== Oryza sativa Os02g0167700, Os02g0167700 protein [Q6H4V4] ==

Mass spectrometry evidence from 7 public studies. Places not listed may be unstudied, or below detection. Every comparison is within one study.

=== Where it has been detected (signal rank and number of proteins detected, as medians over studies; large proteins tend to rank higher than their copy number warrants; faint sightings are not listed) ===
cultured cells  #49 of 1900 (1 study)
seed  #540 of 6000 (1 study)
shoot (Oryza sativa with Rhizoctonia solani)  #530 of 4300 (1 study)
shoot  #550 of 4300 (1 study)
seedling  #600 of 4200 (1 study)
leaf  #1000 of 7700 (4 studies, 360 to 6400)

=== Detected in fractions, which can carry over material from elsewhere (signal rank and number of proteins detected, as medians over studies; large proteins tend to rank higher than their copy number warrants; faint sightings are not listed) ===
shoot, extracellular vesicles  #620 of 3900 (1 study)
shoot, extracellular vesicles (Oryza sativa with Rhizoctonia solani)  #610 of 3300 (1 study)

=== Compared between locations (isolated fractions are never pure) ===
seed vs leaf — Oryza sativa — 1.6-fold higher (n=3)